Schizosaccharomyces pombe Uncharacterized serine-rich protein C18E5.07 (SPBC18E5.07)

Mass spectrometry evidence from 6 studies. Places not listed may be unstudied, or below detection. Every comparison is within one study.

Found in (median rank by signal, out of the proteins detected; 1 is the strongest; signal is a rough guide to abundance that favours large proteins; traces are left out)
  cultured cells | no. 580 of 1800 (4 studies, 280 to 850)

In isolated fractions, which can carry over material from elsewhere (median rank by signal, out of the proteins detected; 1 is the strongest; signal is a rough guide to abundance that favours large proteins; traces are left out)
  cultured cells, culture medium | no. 89 of 2800 (1 study)

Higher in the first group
  thiamine (3 h, slp1 repression) vs no thiamine (3 h) — fission yeast p41-nmt1:slp1 cells grown in EMM — 1.5x (n=4)
  thiamine (4 h, slp1 repression) vs 0 h — fission yeast p41-nmt1:slp1 cells grown in EMM — 1.5x (n=4)
  phosphate-free medium for 4 h vs before starvation — Schizosaccharomyces pombe whole-cell lysates — 1.4x
  phosphate-free medium for 8 h vs before starvation — Schizosaccharomyces pombe whole-cell lysates — 1.7x
  phosphate-free medium for 12 h vs before starvation — Schizosaccharomyces pombe whole-cell lysates — 1.8x
  phosphate-free medium for 24 h vs before starvation — Schizosaccharomyces pombe whole-cell lysates — 1.8x

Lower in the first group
  phosphate starvation for 12 h vs phosphate-replete medium — culture medium of Schizosaccharomyces pombe cells grown in defined synthetic medium for 12 h — 1.7x (n=3)